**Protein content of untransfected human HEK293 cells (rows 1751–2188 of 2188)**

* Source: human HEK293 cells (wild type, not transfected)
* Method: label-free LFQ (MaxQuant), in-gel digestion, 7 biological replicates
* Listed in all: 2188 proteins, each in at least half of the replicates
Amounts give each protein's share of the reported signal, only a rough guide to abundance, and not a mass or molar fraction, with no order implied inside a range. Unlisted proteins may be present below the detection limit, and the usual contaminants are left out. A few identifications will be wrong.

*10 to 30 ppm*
* Angio-associated migratory cell protein (AAMP)
* Protein AAR2 homolog (AAR2)
* Protein AATF (AATF)
* ATP-binding cassette sub-family D member 3 (ABCD3)
* Abl interactor 1 (ABI1)
* BRISC complex subunit Abraxas 2 (ABRAXAS2)
* Peroxisomal acyl-coenzyme A oxidase 1 (ACOX1)
* Long-chain-fatty-acid--CoA ligase 1 (ACSL1)
* Beta-actin-like protein 2 (ACTBL2)
* Beta-centractin (ACTR1B)
* Acylphosphatase-1 (ACYP1)
* Gamma-adducin (ADD3)
* Activity-dependent neuroprotector homeobox protein (ADNP)
* Glycogen debranching enzyme (AGL)
* Methylmalonate-semialdehyde/malonate-semialdehyde dehydrogenase [acylating], mitochondrial (ALDH6A1)
* RNA demethylase ALKBH5 (ALKBH5)
* AP-2 complex subunit mu (AP2M1)
* AP-3 complex subunit delta-1 (AP3D1)
* AP-3 complex subunit sigma-1 (AP3S1)
* Methylthioribulose-1-phosphate dehydratase (APIP)
* MICOS complex subunit MIC26 (APOO)
* DCC-interacting protein 13-alpha (APPL1)
* RNA helicase aquarius (AQR)
* ADP-ribosylation factor 6 (ARF6)
* E3 ubiquitin-protein ligase ARIH1 (ARIH1)
* ADP-ribosylation factor-like protein 2 (ARL2)
* ADP-ribosylation factor-like protein 8B (ARL8B)
* Armadillo repeat-containing protein 1 (ARMC1)
* Armadillo repeat-containing protein 6 (ARMC6)
* Armadillo repeat-containing X-linked protein 3 (ARMCX3)
* Actin-related protein 2/3 complex subunit 1B (ARPC1B)
* Arpin (ARPIN)
* Arsenite methyltransferase (AS3MT)
* Acid ceramidase (ASAH1)
* Set1/Ash2 histone methyltransferase complex subunit ASH2 (ASH2L)
* ATPase family AAA domain-containing protein 3B (ATAD3B)
* Cysteine protease ATG4B (ATG4B)
* Atlastin-3 (ATL3)
* V-type proton ATPase subunit C 1 (ATP6V1C1)
* V-type proton ATPase subunit H (ATP6V1H)
* BPTF-associated chromatin complex component 1 (BACC1)
* Pre-mRNA-splicing factor SPF27 (BCAS2)
* Ribosome biogenesis protein BMS1 homolog (BMS1)
* Ribosome biogenesis protein BOP1 (BOP1)
* Bromodomain-containing protein 2 (BRD2)
* Bromodomain-containing protein 3 (BRD3)
* Butyrophilin subfamily 2 member A1 (BTN2A1)
* Protein BUD31 homolog (BUD31)
* Calcium/calmodulin-dependent protein kinase type 1 (CAMK1)
* Adenylyl cyclase-associated protein 2 (CAP2)
* Probable cysteine--tRNA ligase, mitochondrial (CARS2)
* Core-binding factor subunit beta (CBFB)
* Cyclin-dependent kinase 9 (CDK9)
* CDKN2A-interacting protein (CDKN2AIP)
* CCAAT/enhancer-binding protein zeta (CEBPZ)
* Ceramide synthase 2 (CERS2)
* Coiled-coil-helix-coiled-coil-helix domain-containing protein 2 (CHCHD2/CHCHD2P9)
* Charged multivesicular body protein 5 (CHMP5)
* Cytoskeleton-associated protein 2 (CKAP2)
* Mitochondrial disaggregase (CLPB)
* Clustered mitochondria protein homolog (CLUH)
* N-acylneuraminate cytidylyltransferase (CMAS)
* Carboxymethylenebutenolidase homolog (CMBL)
* Cap-specific mRNA (nucleoside-2'-O-)-methyltransferase 1 (CMTR1)
* CCR4-NOT transcription complex subunit 9 (CNOT9)
* Coilin (COIL)
* Procollagen galactosyltransferase 1 (COLGALT1)
* COMM domain-containing protein 9 (COMMD9)
* Ubiquinone biosynthesis monooxygenase COQ6, mitochondrial (COQ6)
* Atypical kinase COQ8A, mitochondrial (COQ8A)
* Cleavage and polyadenylation specificity factor subunit 1 (CPSF1)
* Casein kinase I isoform alpha (CSNK1A1)
* Spliceosome-associated protein CWC15 homolog (CWC15)
* Cytoplasmic FMR1-interacting protein 2 (CYFIP2)
* Lipoamide acyltransferase component of branched-chain alpha-keto acid dehydrogenase complex, mitochondrial (DBT)
* DDB1- and CUL4-associated factor 7 (DCAF7)
* Dephospho-CoA kinase domain-containing protein (DCAKD)
* Dynactin subunit 4 (DCTN4)
* Putative hydrolase DDAH2 (DDAH2)
* Protein DDI1 homolog 2 (DDI2)
* Probable ATP-dependent RNA helicase DDX20 (DDX20)
* Probable ATP-dependent RNA helicase DDX52 (DDX52)
* 2,4-dienoyl-CoA reductase [(3E)-enoyl-CoA-producing], mitochondrial (DECR1)
* Deoxyribose-phosphate aldolase (DERA)
* Dehydrogenase/reductase SDR family member 7B (DHRS7B)
* ATP-dependent RNA helicase DHX29 (DHX29)
* Disks large homolog 1 (DLG1)
* DnaJ homolog subfamily C member 10 (DNAJC10)
* Aspartyl aminopeptidase (DNPEP)
* Dedicator of cytokinesis protein 7 (DOCK7)
* Zinc finger protein ubi-d4 (DPF2)
* Dr1-associated corepressor (DRAP1)
* Segment polarity protein dishevelled homolog DVL-2 (DVL2)
* Enhancer of mRNA-decapping protein 3 (EDC3)
* Eukaryotic initiation factor 4A-II (EIF4A2)
* Eukaryotic translation initiation factor 4E type 2 (EIF4E2)
* Eukaryotic translation initiation factor 4 gamma 3 (EIF4G3)
* EARP and GARP complex-interacting protein 1 (EIPR1)
* Enolase-phosphatase E1 (ENOPH1)
* Endoplasmic reticulum-Golgi intermediate compartment protein 1 (ERGIC1)
* Exocyst complex component 3 (EXOC3)
* Exocyst complex component 4 (EXOC4)
* Exosome complex component RRP46 (EXOSC5)
* FAS-associated factor 1 (FAF1)
* Constitutive coactivator of PPAR-gamma-like protein 1 (FAM120A)
* Protein FAM98A (FAM98A)
* Fermitin family homolog 2 (FERMT2)
* Protein flightless-1 homolog (FLII)
* Ketosamine-3-kinase (FN3KRP)
* Protein farnesyltransferase/geranylgeranyltransferase type-1 subunit alpha (FNTA)
* UDP-glucose 4-epimerase (GALE)
* Galactose mutarotase (GALM)
* Polypeptide N-acetylgalactosaminyltransferase 2 (GALNT2)
* Gem-associated protein 4 (GEMIN4)
* Gem-associated protein 5 (GEMIN5)
* Cytokine-like nuclear factor N-PAC (GLYR1)
* Mannose-1-phosphate guanylyltransferase regulatory subunit alpha (GMPPA)
* Mannose-1-phosphate guanylyltransferase catalytic subunit beta (GMPPB)
* Gephyrin (GPHN)
* GPN-loop GTPase 1 (GPN1)
* Glycogen synthase kinase-3 beta (GSK3B)
* Glutathione S-transferase kappa 1 (GSTK1)
* General transcription factor IIF subunit 1 (GTF2F1)
* General transcription factor 3C polypeptide 4 (GTF3C4)
* Guanylate kinase (GUK1)
* Beta-glucuronidase (GUSB)
* Glucoside xylosyltransferase 1 (GXYLT1)
* HEAT repeat-containing protein 3 (HEATR3)
* High mobility group protein HMGI-C (HMGA2)
* Heme oxygenase 2 (HMOX2)
* Heterogeneous nuclear ribonucleoprotein L-like (HNRNPLL)
* Serine protease HTRA2, mitochondrial (HTRA2)
* Isoamyl acetate-hydrolyzing esterase 1 homolog (IAH1)
* Intraflagellar transport protein 27 homolog (IFT27)
* Cation-independent mannose-6-phosphate receptor (IGF2R)
* Integrator complex subunit 3 (INTS3)
* Interferon regulatory factor 2-binding protein 1 (IRF2BP1)
* Inosine triphosphate pyrophosphatase (ITPA)
* Jupiter microtubule associated homolog 1 (JPT1)
* Jupiter microtubule associated homolog 2 (JPT2)
* Histone acetyltransferase KAT7 (KAT7)
* Lysine-specific demethylase 3B (KDM3B)
* Chromosome-associated kinesin KIF4A (KIF4A)
* KIF-binding protein (KIFBP)
* Kinesin light chain 2 (KLC2)
* Importin subunit alpha-5 (KPNA1)
* Importin subunit alpha-3 (KPNA4)
* Endoribonuclease LACTB2 (LACTB2)
* Lysosome-associated membrane glycoprotein 1 (LAMP1)
* Ragulator complex protein LAMTOR1 (LAMTOR1)
* La-related protein 7 (LARP7)
* LEM domain-containing protein 2 (LEMD2)
* Inner nuclear membrane protein Man1 (LEMD3)
* RNA polymerase-associated protein LEO1 (LEO1)
* Galectin-related protein (LGALSL)
* DNA ligase 1 (LIG1)
* Lysophosphatidylcholine acyltransferase 1 (LPCAT1)
* Alpha-2-macroglobulin receptor-associated protein (LRPAP1)
* U6 snRNA-associated Sm-like protein LSm5 (LSM5)
* Lanosterol synthase (LSS)
* Protein LTV1 homolog (LTV1)
* Latexin (LXN)
* Protein LZIC (LZIC)
* m-AAA protease-interacting protein 1, mitochondrial (MAIP1)
* Ensconsin (MAP7)
* Mitogen-activated protein kinase 3 (MAPK3)
* Methionine aminopeptidase 1 (METAP1)
* tRNA (guanine-N(7)-)-methyltransferase (METTL1)
* Corrinoid adenosyltransferase MMAB (MMAB)
* Multiple myeloma tumor-associated protein 2 (MMTAG2)
* Mannose-6-phosphate isomerase (MPI)
* Methylthioribose-1-phosphate isomerase (MRI1)
* rRNA methyltransferase 3, mitochondrial (MRM3)
* Large ribosomal subunit protein uL1m (MRPL1)
* Large ribosomal subunit protein bL21m (MRPL21)
* Large ribosomal subunit protein uL22m (MRPL22)
* Large ribosomal subunit protein uL3m (MRPL3)
* Large ribosomal subunit protein mL40 (MRPL40)
* Large ribosomal subunit protein mL43 (MRPL43)
* Large ribosomal subunit protein mL44 (MRPL44)
* Large ribosomal subunit protein mL45 (MRPL45)
* Large ribosomal subunit protein uL29m (MRPL47)
* Large ribosomal subunit protein mL48 (MRPL48)
* Large ribosomal subunit protein bL9m (MRPL9)
* Small ribosomal subunit protein uS2m (MRPS2)
* Small ribosomal subunit protein mS23 (MRPS23)
* Small ribosomal subunit protein mS25 (MRPS25)
* Small ribosomal subunit protein uS9m (MRPS9)
* Mitochondrial carrier homolog 1 (MTCH1)
* Gamma-soluble NSF attachment protein (NAPG)
* Neural cell adhesion molecule 1 (NCAM1)
* Nuclear cap-binding protein subunit 3 (NCBP3)
* Neurochondrin (NCDN)
* Nuclear receptor coactivator 5 (NCOA5)
* NADH dehydrogenase [ubiquinone] 1 beta subcomplex subunit 3 (NDUFB3)
* NADH dehydrogenase [ubiquinone] iron-sulfur protein 5 (NDUFS5)
* NADH dehydrogenase [ubiquinone] iron-sulfur protein 7, mitochondrial (NDUFS7)
* Negative elongation factor A (NELFA)
* H/ACA ribonucleoprotein complex subunit 2 (NHP2)
* Protein Niban 1 (NIBAN1)
* Nucleolar protein 11 (NOL11)
* Nucleolar protein 6 (NOL6)
* Polynucleotide 5'-hydroxyl-kinase NOL9 (NOL9)
* Nardilysin (NRDC)
* 5'-nucleotidase domain-containing protein 2 (NT5DC2)
* NudC domain-containing protein 2 (NUDCD2)
* NudC domain-containing protein 3 (NUDCD3)
* Oxidized purine nucleoside triphosphate hydrolase (NUDT1)
* Nuclear pore complex protein Nup160 (NUP160)
* Nucleoporin NUP35 (NUP35)
* Nucleoporin Nup37 (NUP37)
* Nuclear RNA export factor 1 (NXF1)
* Oxysterol-binding protein 1 (OSBP)
* tRNA N6-adenosine threonylcarbamoyltransferase (OSGEP)
* Prolyl 3-hydroxylase 1 (P3H1)
* Serine/threonine-protein kinase PAK 4 (PAK4)
* Alpha-parvin (PARVA)
* Protein PBDC1 (PBDC1)
* Lymphokine-activated killer T-cell-originated protein kinase (PBK)
* Choline-phosphate cytidylyltransferase A (PCYT1A)
* Phosducin-like protein 3 (PDCL3)
* PDZ and LIM domain protein 3 (PDLIM3)
* Retrotransposon-derived protein PEG10 (PEG10)
* Protein pelota homolog (PELO)
* Peroxisomal membrane protein PEX14 (PEX14)
* PH-interacting protein (PHIP)
* GPI-anchor transamidase component PIGS (PIGS)
* Phosphatidylinositol 5-phosphate 4-kinase type-2 alpha (PIP4K2A)
* Phospholipase A-2-activating protein (PLAA)
* Procollagen-lysine,2-oxoglutarate 5-dioxygenase 2 (PLOD2)
* Phosphomannomutase 2 (PMM2)
* Bifunctional polynucleotide phosphatase/kinase (PNKP)
* Pogo transposable element with ZNF domain (POGZ)
* Inorganic pyrophosphatase 2, mitochondrial (PPA2)
* Phosphopantothenate--cysteine ligase (PPCS)
* Protein phosphatase 1F (PPM1F)
* Serine/threonine-protein phosphatase 1 regulatory subunit 10 (PPP1R10)
* Protein phosphatase inhibitor 2 (PPP1R2/PPP1R2B)
* Protein phosphatase 3 catalytic subunit alpha (PPP3CA)
* Serine/threonine-protein phosphatase 4 catalytic subunit (PPP4C)
* Serine/threonine-protein phosphatase 4 regulatory subunit 3A (PPP4R3A)
* Serine/threonine-protein phosphatase 6 regulatory subunit 3 (PPP6R3)
* Peptidylprolyl isomerase domain and WD repeat-containing protein 1 (PPWD1)
* Polyglutamine-binding protein 1 (PQBP1)
* Guanine nucleotide-exchange factor SEC12 (PREB)
* DNA primase small subunit (PRIM1)
* Pre-mRNA-splicing factor 38A (PRPF38A)
* Pre-mRNA-splicing factor 38B (PRPF38B)
* Protein PRRC1 (PRRC1)
* 26S proteasome non-ATPase regulatory subunit 9 (PSMD9)
* Proteasome assembly chaperone 3 (PSMG3)
* Proteasome assembly chaperone 4 (PSMG4)
* Polypyrimidine tract-binding protein 3 (PTBP3)
* Protein tyrosine phosphatase type IVA 1 (PTP4A1)
* Putative peptidyl-tRNA hydrolase PTRHD1 (PTRHD1)
* Pumilio homolog 1 (PUM1)
* Pumilio homolog 3 (PUM3)
* Pseudouridylate synthase 7 homolog (PUS7)
* Ras-related protein Rab-32 (RAB32)
* Ras-related protein Rab-34 (RAB34)
* Ras-related protein Rab-35 (RAB35)
* Rab3 GTPase-activating protein non-catalytic subunit (RAB3GAP2)
* Ras-related protein Rab-5A (RAB5A)
* Rab-like protein 6 (RABL6)
* UV excision repair protein RAD23 homolog A (RAD23A)
* Ankycorbin (RAI14)
* Retinoblastoma-binding protein 5 (RBBP5)
* Splicing factor 45 (RBM17)
* E3 ubiquitin-protein ligase RBX1 (RBX1)
* Retinol dehydrogenase 14 (RDH14)
* RalBP1-associated Eps domain-containing protein 1 (REPS1)
* Rho-related GTP-binding protein RhoG (RHOG)
* Mitochondrial Rho GTPase 1 (RHOT1)
* Mitochondrial Rho GTPase 2 (RHOT2)
* Chaperone Ric-8A (RIC8A)
* E3 ubiquitin-protein ligase RING1 (RING1)
* Regulator of microtubule dynamics protein 3 (RMDN3)
* Ribonuclease H2 subunit B (RNASEH2B)
* E3 ubiquitin-protein ligase BRE1A (RNF20)
* E3 ubiquitin-protein ligase BRE1B (RNF40)
* mRNA-capping enzyme (RNGTT)
* Ribulose-phosphate 3-epimerase (RPE)
* Ribosomal protein uL30-like (RPL7L1)
* RRP15-like protein (RRP15)
* U3 small nucleolar RNA-interacting protein 2 (RRP9)
* Ribosome biogenesis regulatory protein homolog (RRS1)
* U4/U6.U5 tri-snRNP-associated protein 1 (SART1)
* Lysosome membrane protein 2 (SCARB2)
* Selenocysteine lyase (SCLY)
* Sex comb on midleg-like protein 2 (SCML2)
* Protein SCO2 homolog, mitochondrial (SCO2)
* Protein scribble homolog (SCRIB)
* SCY1-like protein 2 (SCYL2)
* Serine dehydratase-like (SDSL)
* Protein transport protein Sec24A (SEC24A)
* Protein transport protein Sec24B (SEC24B)
* Protein transport protein Sec61 subunit gamma (SEC61G)
* Septin-10 (SEPTIN10)
* Septin-6 (SEPTIN6)
* Splicing factor 3B subunit 5 (SF3B5)
* Endophilin-B2 (SH3GLB2)
* Serine hydroxymethyltransferase, cytosolic (SHMT1)
* Shootin-1 (SHTN1)
* Superkiller complex protein 2 (SKIC2)
* Superkiller complex protein 3 (SKIC3)
* Electrogenic aspartate/glutamate antiporter SLC25A12, mitochondrial (SLC25A12)
* Large neutral amino acids transporter small subunit 1 (SLC7A5)
* Schlafen family member 11 (SLFN11)
* STE20-like serine/threonine-protein kinase (SLK)
* SAFB-like transcription modulator (SLTM)
* Mothers against decapentaplegic homolog 2 (SMAD2)
* Mothers against decapentaplegic homolog 4 (SMAD4)
* Survival of motor neuron-related-splicing factor 30 (SMNDC1)
* Synaptosomal-associated protein 29 (SNAP29)
* U1 small nuclear ribonucleoprotein C (SNRPC)
* Sorting nexin-1 (SNX1)
* Sorting nexin-27 (SNX27)
* Spartin (SPART)
* Kinetochore protein Spc24 (SPC24)
* Signal peptidase complex subunit 3 (SPCS3)
* SPRY domain-containing protein 4 (SPRYD4)
* Proto-oncogene tyrosine-protein kinase Src (SRC)
* Serine/arginine-rich splicing factor 4 (SRSF4)
* STAM-binding protein (STAMBP)
* STE20/SPS1-related proline-alanine-rich protein kinase (STK39)
* Spermatid perinuclear RNA-binding protein (STRBP)
* Dolichyl-diphosphooligosaccharide--protein glycosyltransferase subunit STT3A (STT3A)
* Syntaxin-binding protein 2 (STXBP2)
* Inactive C-alpha-formylglycine-generating enzyme 2 (SUMF2)
* ATP-dependent RNA helicase SUPV3L1, mitochondrial (SUPV3L1)
* Surfeit locus protein 4 (SURF4)
* Synaptojanin-2-binding protein (SYNJ2BP)
* Transducin beta-like protein 3 (TBL3)
* Tuftelin-interacting protein 11 (TFIP11)
* THO complex subunit 3 (THOC3)
* THO complex subunit 5 (THOC5)
* Cytotoxic granule associated RNA binding protein TIA1 (TIA1)
* Thymidine kinase, cytosolic (TK1)
* Triokinase/FMN cyclase (TKFC)
* Transmembrane protein 11, mitochondrial (TMEM11)
* Transmembrane protein 214 (TMEM214)
* Transmembrane protein 65 (TMEM65)
* Tropomodulin-3 (TMOD3)
* Transportin-2 (TNPO2)
* Mitochondrial import receptor subunit TOM34 (TOMM34)
* DNA topoisomerase 2-beta (TOP2B)
* EKC/KEOPS complex subunit TP53RK (TP53RK)
* Tumor protein D52 (TPD52)
* E3 ubiquitin-protein ligase TRIP12 (TRIP12)
* tRNA (guanine(26)-N(2))-dimethyltransferase (TRMT1)
* Multifunctional methyltransferase subunit TRM112-like protein (TRMT112)
* tRNA (guanine(27)-N(2))-dimethyltransferase (TRMT1L)
* Thiosulfate sulfurtransferase (TST)
* Gamma-tubulin complex component 2 (TUBGCP2)
* Gamma-tubulin complex component 3 (TUBGCP3)
* Gamma-taxilin (TXLNG)
* Ubiquitin-conjugating enzyme E2 G1 (UBE2G1)
* Ubiquitin-conjugating enzyme E2 S (UBE2S)
* Ubiquitin-conjugating enzyme E2 Z (UBE2Z)
* Ubiquitin domain-containing protein UBFD1 (UBFD1)
* Ubiquilin-4 (UBQLN4)
* Ubiquitin carboxyl-terminal hydrolase isozyme L3 (UCHL3)
* Uridine-cytidine kinase 2 (UCK2)
* Protein unc-119 homolog B (UNC119B)
* Cytochrome b-c1 complex subunit 7 (UQCRB)
* Cytochrome b-c1 complex subunit 8 (UQCRQ)
* Ubiquitin carboxyl-terminal hydrolase 11 (USP11)
* U3 small nucleolar RNA-associated protein 14 homolog A (UTP14A)
* Vesicle-associated membrane protein 7 (VAMP7)
* Prefoldin subunit 3 (VBP1)
* Vacuolar protein sorting-associated protein 33A (VPS33A)
* Actin nucleation-promoting factor WASL (WASL)
* WW domain-binding protein 2 (WBP2)
* WD repeat-containing protein 36 (WDR36)
* WD repeat-containing protein 70 (WDR70)
* Pre-mRNA-splicing regulator WTAP (WTAP)
* Pre-mRNA-splicing factor SYF1 (XAB2)
* YLP motif-containing protein 1 (YLPM1)
* YTH domain-containing protein 1 (YTHDC1)
* 3'-5' RNA helicase YTHDC2 (YTHDC2)
* YTH domain-containing family protein 2 (YTHDF2)
* Zinc finger CCCH domain-containing protein 11A (ZC3H11A)
* Zinc finger CCCH domain-containing protein 14 (ZC3H14)

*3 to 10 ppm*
* CD166 antigen (ALCAM)
* ATP synthase mitochondrial F1 complex assembly factor 2 (ATPAF2)
* Aurora kinase B (AURKB)
* Mitochondrial chaperone BCS1 (BCS1L)
* Coiled-coil domain-containing protein 6 (CCDC6)
* CDP-diacylglycerol--inositol 3-phosphatidyltransferase (CDIPT)
* Centrosomal protein of 170 kDa (CEP170)
* Chromodomain-helicase-DNA-binding protein 1-like (CHD1L)
* Pre-mRNA-splicing factor ATP-dependent RNA helicase PRP16 (DHX38)
* tRNA-dihydrouridine(47) synthase [NAD(P)(+)]-like (DUS3L)
* Elongation factor-like GTPase 1 (EFL1)
* Exosome complex component CSL4 (EXOSC1)
* FAD synthase (FLAD1)
* Ribosome-releasing factor 2, mitochondrial (GFM2)
* Golgi-associated PDZ and coiled-coil motif-containing protein (GOPC)
* Interferon-induced protein with tetratricopeptide repeats 5 (IFIT5)
* Protein lin-28 homolog B (LIN28B)
* Lipolysis-stimulated lipoprotein receptor (LSR)
* Putative RNA-binding protein Luc7-like 1 (LUC7L)
* Leucine zipper transcription factor-like protein 1 (LZTFL1)
* Dual specificity mitogen-activated protein kinase kinase 3 (MAP2K3)
* Methyl-CpG-binding domain protein 3 (MBD3)
* 55 kDa erythrocyte membrane protein (MPP1)
* Large ribosomal subunit protein mL50 (MRPL50)
* Protein NDRG3 (NDRG3)
* Cysteine desulfurase (NFS1)
* 28S rRNA (cytosine-C(5))-methyltransferase (NSUN5)
* 7-methylguanosine phosphate-specific 5'-nucleotidase (NT5C3B)
* NEDD8 ultimate buster 1 (NUB1)
* Palladin (PALLD)
* Serine/threonine-protein kinase N1 (PKN1)
* Plakophilin-2 (PKP2)
* Pyridoxal phosphate homeostasis protein (PLPBP)
* Ribonucleases P/MRP protein subunit POP1 (POP1)
* POU domain, class 2, transcription factor 1 (POU2F1/POU2F2)
* Phosphatidylglycerophosphatase and protein-tyrosine phosphatase 1 (PTPMT1)
* Rab GTPase-activating protein 1 (RABGAP1)
* Probable arginine--tRNA ligase, mitochondrial (RARS2)
* RNA binding protein fox-1 homolog 2 (RBFOX2/RBFOX1)
* Replication factor C subunit 1 (RFC1)
* E3 ubiquitin-protein ligase RING2 (RNF2)
* Regulatory-associated protein of mTOR (RPTOR)
* Epimerase family protein SDR39U1 (SDR39U1)
* Protein transport protein Sec61 subunit alpha isoform 1 (SEC61A1)
* Protein sel-1 homolog 1 (SEL1L)
* Sentrin-specific protease 3 (SENP3)
* SRSF protein kinase 2 (SRPK2)
* Syntaxin-binding protein 3 (STXBP3)
* Thyroid receptor-interacting protein 6 (TRIP6)
* Thioredoxin domain-containing protein 9 (TXNDC9)
* VPS35 endosomal protein-sorting factor-like (VPS35L)
* Vacuolar protein sorting-associated protein 51 homolog (VPS51)
* WD repeat-containing protein 26 (WDR26)
* Transcriptional repressor protein YY1 (YY1)
* Zinc finger protein ZPR1 (ZPR1)